== 17alpha-Estradiol ==

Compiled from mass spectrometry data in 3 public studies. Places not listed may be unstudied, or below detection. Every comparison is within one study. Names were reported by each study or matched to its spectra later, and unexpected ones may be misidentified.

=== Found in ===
milk (Capra hircus)  1 study
amniotic fluid (Homo sapiens)  1 study
blood serum (Mus musculus)  1 study